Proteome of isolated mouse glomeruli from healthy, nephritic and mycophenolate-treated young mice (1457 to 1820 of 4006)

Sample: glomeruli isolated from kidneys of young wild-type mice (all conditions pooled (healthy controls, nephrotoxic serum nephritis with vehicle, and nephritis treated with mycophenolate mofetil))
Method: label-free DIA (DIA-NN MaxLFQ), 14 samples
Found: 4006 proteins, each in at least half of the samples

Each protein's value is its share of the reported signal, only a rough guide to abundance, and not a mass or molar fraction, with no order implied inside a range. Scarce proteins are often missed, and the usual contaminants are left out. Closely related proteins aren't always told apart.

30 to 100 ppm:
Abca9 (ATP-binding cassette sub-family A member 9); Abcc1 (Multidrug resistance-associated protein 1); Abcf2 (ATP-binding cassette sub-family F member 2); Abi1 (Abl interactor 1); Abi3 (ABI gene family member 3); Acaa1b (3-ketoacyl-CoA thiolase B, peroxisomal); Acads (Short-chain specific acyl-CoA dehydrogenase, mitochondrial); Acat2 (Acetyl-CoA acetyltransferase, cytosolic); Acbd3 (Golgi resident protein GCP60); Acbd5 (Acyl-CoA-binding domain-containing protein 5); Ace (Angiotensin-converting enzyme); Acin1 (Apoptotic chromatin condensation inducer in the nucleus); Acot7 (Cytosolic acyl coenzyme A thioester hydrolase); Acsf3 (Malonate--CoA ligase ACSF3, mitochondrial); Acsm1 (Acyl-coenzyme A synthetase ACSM1, mitochondrial); Actr10 (Actin-related protein 10); Actr1b (Beta-centractin); Adhfe1 (Hydroxyacid-oxoacid transhydrogenase, mitochondrial); Afdn (Afadin); Agps (Alkyldihydroxyacetonephosphate synthase, peroxisomal); Ahctf1 (Protein ELYS); Ahcyl1 (S-adenosylhomocysteine hydrolase-like protein 1); Akap12 (A-kinase anchor protein 12); Akr1e2 (1,5-anhydro-D-fructose reductase); Alg5 (Dolichyl-phosphate beta-glucosyltransferase); Ap1g1 (AP-1 complex subunit gamma-1); Arfgef1 (Brefeldin A-inhibited guanine nucleotide-exchange protein 1); Asap2 (Arf-GAP with SH3 domain, ANK repeat and PH domain-containing protein 2); Asph (Aspartyl/asparaginyl beta-hydroxylase).
Atp6v1c1 (V-type proton ATPase subunit C 1); Atp8a1 (Phospholipid-transporting ATPase IA); Atxn2l (Ataxin-2-like protein); Auh (Methylglutaconyl-CoA hydratase, mitochondrial); Bag1 (BAG family molecular chaperone regulator 1); Baiap2 (BAR/IMD domain-containing adapter protein 2); Basp1 (Brain acid soluble protein 1); Baz1b (Tyrosine-protein kinase BAZ1B); Bcl2l13 (Bcl-2-like protein 13); Blvra (Biliverdin reductase A); Bphl (Serine hydrolase BPHL); Capn5 (Calpain-5); Capza2 (F-actin-capping protein subunit alpha-2); Cbr4 (3-oxoacyl-[acyl-carrier-protein] reductase); Cbx5 (Chromobox protein homolog 5); Ccn2 (CCN family member 2); Ccny (Cyclin-Y); Cd38 (ADP-ribosyl cyclase/cyclic ADP-ribose hydrolase 1); Cd5l (CD5 antigen-like); Cdipt (CDP-diacylglycerol--inositol 3-phosphatidyltransferase); Cds2 (Phosphatidate cytidylyltransferase 2); Ces2c (Acylcarnitine hydrolase); Cgn (Cingulin); Cherp (Calcium homeostasis endoplasmic reticulum protein); Chmp1b1 (Charged multivesicular body protein 1B1); Cirbp (Cold-inducible RNA-binding protein); Ckap5 (Cytoskeleton-associated protein 5); Cldn10 (Claudin-10); Clip1 (CAP-Gly domain-containing linker protein 1).
Clybl (Citramalyl-CoA lyase, mitochondrial); Cmas (N-acylneuraminate cytidylyltransferase); Cmc2 (COX assembly mitochondrial protein 2 homolog); Cnnm2 (Metal transporter CNNM2); Cobll1 (Cordon-bleu protein-like 1); Col11a1 (Collagen alpha-1(XI) chain); Colgalt1 (Procollagen galactosyltransferase 1); Cops2 (COP9 signalosome complex subunit 2); Coro2b (Coronin-2B); Cox16 (Cytochrome c oxidase assembly protein COX16 homolog, mitochondrial); Cpd (Carboxypeptidase D); Cpne2 (Copine-2); Cpsf6 (Cleavage and polyadenylation specificity factor subunit 6); Cpsf7 (Cleavage and polyadenylation specificity factor subunit 7); Crat (Carnitine O-acetyltransferase); Csde1 (Cold shock domain-containing protein E1); Cspg4 (Chondroitin sulfate proteoglycan 4); Cul3 (Cullin-3); Cybc1 (Cytochrome b-245 chaperone 1); Cyp2j5 (Cytochrome P450 2J5); Dars1 (Aspartate--tRNA ligase, cytoplasmic); Dbn1 (Drebrin); Dcxr (L-xylulose reductase); Ddah1 (N(G),N(G)-dimethylarginine dimethylaminohydrolase 1); Dhodh (Dihydroorotate dehydrogenase (quinone), mitochondrial); Dmtn (Dematin); Dnaja3 (DnaJ homolog subfamily A member 3, mitochondrial); Dnajc11 (DnaJ homolog subfamily C member 11); Dnajc8 (DnaJ homolog subfamily C member 8).
Dock6 (Dedicator of cytokinesis protein 6); Dock9 (Dedicator of cytokinesis protein 9); Dpp3 (Dipeptidyl peptidase 3); Dync1li2 (Cytoplasmic dynein 1 light intermediate chain 2); Dynll1 (Dynein light chain 1, cytoplasmic); Ebp (3-beta-hydroxysteroid-Delta(8),Delta(7)-isomerase); Echdc2 (Enoyl-CoA hydratase domain-containing protein 2, mitochondrial); Ecsit (Evolutionarily conserved signaling intermediate in Toll pathway, mitochondrial); Edf1 (Endothelial differentiation-related factor 1); Eea1 (Early endosome antigen 1); Ehd1 (EH domain-containing protein 1); Eif2s3x (Eukaryotic translation initiation factor 2 subunit 3, X-linked); Eif3c (Eukaryotic translation initiation factor 3 subunit C); Eif3d (Eukaryotic translation initiation factor 3 subunit D); Eif3e (Eukaryotic translation initiation factor 3 subunit E); Eif4a2 (Eukaryotic initiation factor 4A-II); Eif4g2 (Eukaryotic translation initiation factor 4 gamma 2); Emc3 (ER membrane protein complex subunit 3); Eml2 (Echinoderm microtubule-associated protein-like 2); Endod1 (Endonuclease domain-containing 1 protein); Ephb4 (Ephrin type-B receptor 4); Erbin (Erbin); Ermp1 (Endoplasmic reticulum metallopeptidase 1); Exoc7 (Exocyst complex component 7); Fads3 (Fatty acid desaturase 3); Fahd1 (Oxaloacetate tautomerase FAHD1, mitochondrial); Fahd2a (Oxaloacetate tautomerase Fahd2a, mitochondrial); FAM120A (Constitutive coactivator of PPAR-gamma-like protein 1); Fam234a (Protein FAM234A).
Fam98b (Protein FAM98B); Farp2 (FERM, ARHGEF and pleckstrin domain-containing protein 2); Farsa (Phenylalanine--tRNA ligase alpha subunit); Farsb (Phenylalanine--tRNA ligase beta subunit); Fbln1 (Fibulin-1); Fbln2 (Fibulin-2); Fbn2 (Fibrillin-2); Fech (Ferrochelatase, mitochondrial); Fkbp5 (Peptidyl-prolyl cis-trans isomerase FKBP5); Flii (Protein flightless-1 homolog); Flot1 (Flotillin-1); Fmnl2 (Formin-like protein 2); Fmr1 (Fragile X messenger ribonucleoprotein 1); Frk (Tyrosine-protein kinase FRK); Fth1 (Ferritin heavy chain); G3bp1 (Ras GTPase-activating protein-binding protein 1); Gar1 (H/ACA ribonucleoprotein complex subunit 1); Gde1 (Glycerophosphodiester phosphodiesterase 1); Gimap1 (GTPase IMAP family member 1); Gipc2 (PDZ domain-containing protein GIPC2); Gnb4 (Guanine nucleotide-binding protein subunit beta-4); Gng11 (Guanine nucleotide-binding protein G(I)/G(S)/G(O) subunit gamma-11); Golim4 (Golgi integral membrane protein 4); Got1 (Aspartate aminotransferase, cytoplasmic); Gphn (Gephyrin); Grhpr (Glyoxylate reductase/hydroxypyruvate reductase); Gsr (Glutathione reductase, mitochondrial); Gsta3 (Glutathione S-transferase A3); Gsto1 (Glutathione S-transferase omega-1).
Gyg1 (Glycogenin-1); Hagh (Hydroxyacylglutathione hydrolase, mitochondrial); Hcfc1 (Host cell factor 1); Herc2 (E3 ubiquitin-protein ligase HERC2); Homer3 (Homer protein homolog 3); Hsd11b2 (11-beta-hydroxysteroid dehydrogenase type 2); Hsdl1 (Inactive hydroxysteroid dehydrogenase-like protein 1); Huwe1 (E3 ubiquitin-protein ligase HUWE1); Iars1 (Isoleucine--tRNA ligase, cytoplasmic); Igf2r (Cation-independent mannose-6-phosphate receptor); Iigp1 (Interferon-inducible GTPase 1); Il1rap (Interleukin-1 receptor accessory protein); Inmt (Indolethylamine N-methyltransferase); Insr (Insulin receptor); Iscu (Iron-sulfur cluster assembly enzyme ISCU); Itpr2 (Inositol 1,4,5-trisphosphate-gated calcium channel ITPR2); Jak1 (Tyrosine-protein kinase JAK1); Kank2 (KN motif and ankyrin repeat domain-containing protein 2); Kank4 (KN motif and ankyrin repeat domain-containing protein 4); Ktn1 (Kinectin); L1cam (Neural cell adhesion molecule L1); Lad1 (Ladinin-1); Larp7 (La-related protein 7); Lars1 (Leucine--tRNA ligase, cytoplasmic); Ldah (Lipid droplet-associated hydrolase); Lgals3 (Galectin-3); Lrrc8a (Volume-regulated anion channel subunit LRRC8A); Lta4h (Leukotriene A-4 hydrolase); Lyar (Cell growth-regulating nucleolar protein).
Map3k5 (Mitogen-activated protein kinase kinase kinase 5); Mapre2 (Microtubule-associated protein RP/EB family member 2); Masp1 (Mannan-binding lectin serine protease 1); Masp2 (Mannan-binding lectin serine protease 2); Mecr (Enoyl-[acyl-carrier-protein] reductase, mitochondrial); Mfap1a/Mfap1b (Microfibrillar-associated protein 1A); Micos13 (MICOS complex subunit MIC13); Mogs (Mannosyl-oligosaccharide glucosidase); Mpc1 (Mitochondrial pyruvate carrier 1); Mprip (Myosin phosphatase Rho-interacting protein); Mrpl13 (Large ribosomal subunit protein uL13m); Mrpl38 (Large ribosomal subunit protein mL38); Mrpl45 (Large ribosomal subunit protein mL45); Mrpl46 (Large ribosomal subunit protein mL46); Mrps27 (Small ribosomal subunit protein mS27); Mrps35 (Small ribosomal subunit protein mS35); Mtpn (Myotrophin); Mycbp (c-Myc-binding protein); Mydgf (Myeloid-derived growth factor); Myo7b (Unconventional myosin-VIIb); Myo9b (Unconventional myosin-IXb); Ncam1 (Neural cell adhesion molecule 1); Nccrp1 (F-box only protein 50); Nck1 (SH2/SH3 adapter protein Nck1); Ndufa13 (NADH dehydrogenase [ubiquinone] 1 alpha subcomplex subunit 13); Ndufa4l2 (NADH dehydrogenase [ubiquinone] 1 alpha subcomplex subunit 4-like 2); Nebl (LIM zinc-binding domain-containing Nebulette); Nedd8 (Ubiquitin-like protein NEDD8); Nipsnap3b (Protein NipSnap homolog 3B).
Nrp1 (Neuropilin-1); Nsfl1c (NSFL1 cofactor p47); Nt5c3a (Cytosolic 5'-nucleotidase 3A); Nup155 (Nuclear pore complex protein Nup155); Nup210 (Nuclear pore membrane glycoprotein 210); Oxsr1 (Serine/threonine-protein kinase OSR1); Pabpn1 (Polyadenylate-binding protein 2); Pals2 (Protein PALS2); Parp1 (Poly [ADP-ribose] polymerase 1); Pbld1 (Phenazine biosynthesis-like domain-containing protein 1); Pdap1 (28 kDa heat- and acid-stable phosphoprotein); Pde2a (cGMP-dependent 3',5'-cyclic phosphodiesterase); Pdlim5 (PDZ and LIM domain protein 5); Pds5a (Sister chromatid cohesion protein PDS5 homolog A); Pea15 (Astrocytic phosphoprotein PEA-15); Pfkl (ATP-dependent 6-phosphofructokinase, liver type); Pitpnb (Phosphatidylinositol transfer protein beta isoform); Pla2g4a (Cytosolic phospholipase A2); Plaa (Phospholipase A-2-activating protein); Plcb1 (1-phosphatidylinositol 4,5-bisphosphate phosphodiesterase beta-1); Pld1 (Phospholipase D1); Plekha7 (Pleckstrin homology domain-containing family A member 7); Pmpca (Mitochondrial-processing peptidase subunit alpha); Pnn (Pinin); Pnpla8 (Calcium-independent phospholipase A2-gamma); Polr2b (DNA-directed RNA polymerase II subunit RPB2); Polr2c (DNA-directed RNA polymerase II subunit RPB3); Ppox (Protoporphyrinogen oxidase); Ppp1r18 (Phostensin).
Ppp2r2a (Serine/threonine-protein phosphatase 2A 55 kDa regulatory subunit B alpha isoform); Ppp3ca (Protein phosphatase 3 catalytic subunit alpha); Ppt1 (Palmitoyl-protein thioesterase 1); Prkaa1 (5'-AMP-activated protein kinase catalytic subunit alpha-1); Prkaca (cAMP-dependent protein kinase catalytic subunit alpha); Prom2 (Prominin-2); Prpf3 (U4/U6 small nuclear ribonucleoprotein Prp3); Prrc2c (Protein PRRC2C); Psmb6 (Proteasome subunit beta type-6); Psmb7 (Proteasome subunit beta type-7); Psmc1 (26S proteasome regulatory subunit 4); Psmc4 (26S proteasome regulatory subunit 6B); Psmd1 (26S proteasome non-ATPase regulatory subunit 1); Psmd11 (26S proteasome non-ATPase regulatory subunit 11); Psmd14 (26S proteasome non-ATPase regulatory subunit 14); Psmd3 (26S proteasome non-ATPase regulatory subunit 3); Psmd6 (26S proteasome non-ATPase regulatory subunit 6); Ptk2 (Focal adhesion kinase 1); Ptprg (Receptor-type tyrosine-protein phosphatase gamma); Ptpro (Receptor-type tyrosine-protein phosphatase O); Pum2 (Pumilio homolog 2); Pvalb (Parvalbumin alpha); Pxn (Paxillin); Pygb (Glycogen phosphorylase, brain form); Qki (KH domain-containing RNA-binding protein QKI); Rab17 (Ras-related protein Rab-17); Rap1b (Ras-related protein Rap-1b); Rars2 (Probable arginine--tRNA ligase, mitochondrial); Rbbp7 (Histone-binding protein RBBP7).
Rbm14 (RNA-binding protein 14); Rbm25 (RNA-binding protein 25); Rbm28 (RNA-binding protein 28); Rcn1 (Reticulocalbin-1); Rdh11 (Retinol dehydrogenase 11); Reck (Reversion-inducing cysteine-rich protein with Kazal motifs); Rftn1 (Raftlin); Rheb (GTP-binding protein Rheb); Rnh1 (Ribonuclease inhibitor); Rock2 (Rho-associated protein kinase 2); Rpl35 (Large ribosomal subunit protein uL29); Rragc (Ras-related GTP-binding protein C); Rtn4ip1 (NAD(P)H oxidoreductase RTN4IP1, mitochondrial); S100a4 (Protein S100-A4); Samhd1 (Deoxynucleoside triphosphate triphosphohydrolase SAMHD1); Scamp3 (Secretory carrier-associated membrane protein 3); Sec23a (Protein transport protein Sec23A); Septin10 (Septin-10); Serinc1 (Serine incorporator 1); Sf3a3 (Splicing factor 3A subunit 3); Sfxn3 (Sideroflexin-3); Sh3gl1 (Endophilin-A2); Shmt1 (Serine hydroxymethyltransferase, cytosolic); Skic8 (Superkiller complex protein 8); Skt (Sickle tail protein); Slc12a7 (Solute carrier family 12 member 7); Slc25a21 (Mitochondrial 2-oxodicarboxylate carrier); Slc25a35 (Solute carrier family 25 member 35); Slc29a1 (Equilibrative nucleoside transporter 1).
Slc33a1 (Acetyl-coenzyme A transporter 1); Slc44a1 (Choline transporter-like protein 1); Slc5a12 (Sodium-coupled monocarboxylate transporter 2); Slc5a2 (Sodium/glucose cotransporter 2); Slc5a3 (Sodium/myo-inositol cotransporter); Slc67a1 (Solute carrier family 22 member 18); Slc6a19 (Sodium-dependent neutral amino acid transporter B(0)AT1); Slc6a6 (Sodium- and chloride-dependent taurine transporter); Sltm (SAFB-like transcription modulator); Smarca2 (SWI/SNF-related matrix-associated actin-dependent regulator of chromatin subfamily A member 2); Smarcd2 (SWI/SNF-related matrix-associated actin-dependent regulator of chromatin subfamily D member 2); Snap23 (Synaptosomal-associated protein 23); Sncg (Gamma-synuclein); Snrnp40 (U5 small nuclear ribonucleoprotein 40 kDa protein); Snrpb2 (U2 small nuclear ribonucleoprotein B''); Snw1 (SNW domain-containing protein 1); Snx12 (Sorting nexin-12); Snx5 (Sorting nexin-5); Sorbs3 (Vinexin); Spag9 (C-Jun-amino-terminal kinase-interacting protein 4); Spcs3 (Signal peptidase complex subunit 3); Spg7 (Mitochondrial inner membrane m-AAA protease component paraplegin); Spta1 (Spectrin alpha chain, erythrocytic 1); Sptlc1 (Serine palmitoyltransferase 1); Srrm2 (Serine/arginine repetitive matrix protein 2); Ssr4 (Translocon-associated protein subunit delta); Stmn1 (Stathmin); Strn (Striatin); Stt3b (Dolichyl-diphosphooligosaccharide--protein glycosyltransferase subunit STT3B).
Sugct (Succinyl-CoA:glutarate CoA-transferase); Supt16h (FACT complex subunit SPT16); Sympk (Symplekin); Tbca (Tubulin-specific chaperone A); Tcof1 (Treacle protein); Tek (Angiopoietin-1 receptor); Tes (Testin); Thbs1 (Thrombospondin-1); Thoc2 (THO complex subunit 2); Tjp2 (Tight junction protein 2); Tm9sf3 (Transmembrane 9 superfamily member 3); Tmed9 (Transmembrane emp24 domain-containing protein 9); Tmem11 (Transmembrane protein 11, mitochondrial); Tmem19 (Transmembrane protein 19); Tmem214 (Transmembrane protein 214); Tmem43 (Transmembrane protein 43); Tmx3 (Protein disulfide-isomerase TMX3); Tpd52 (Tumor protein D52); Tprg1l (Tumor protein p63-regulated gene 1-like protein); Triobp (TRIO and F-actin-binding protein); Trir (Telomerase RNA component interacting RNase); Tspan2 (Tetraspanin-2); Tspan7 (Tetraspanin-7); Tst (Thiosulfate sulfurtransferase); Tubb2b (Tubulin beta-2B chain); Twf2 (Twinfilin-2); Txnrd1 (Thioredoxin reductase 1, cytoplasmic); U2surp (U2 snRNP-associated SURP motif-containing protein); Uaca (Uveal autoantigen with coiled-coil domains and ankyrin repeats).
Ube2v1/Ube2v2 (Ubiquitin-conjugating enzyme E2 variant 1); Ubr4 (E3 ubiquitin-protein ligase UBR4); Ufd1 (Ubiquitin recognition factor in ER-associated degradation protein 1); Ufm1 (Ubiquitin-fold modifier 1); Ugp2 (UTP--glucose-1-phosphate uridylyltransferase); Usp15 (Ubiquitin carboxyl-terminal hydrolase 15); Usp39 (Ubiquitin carboxyl-terminal hydrolase 39); Usp9x (Ubiquitin carboxyl-terminal hydrolase 9X); Vamp8 (Vesicle-associated membrane protein 8); Vps4b (Vacuolar protein sorting-associated protein 4B); Vwa2 (von Willebrand factor A domain-containing protein 2); Xpo1 (Exportin-1); Znf207 (BUB3-interacting and GLEBS motif-containing protein ZNF207); Znf512 (Zinc finger protein 512); Zranb2 (Zinc finger Ran-binding domain-containing protein 2); Zyx (Zyxin).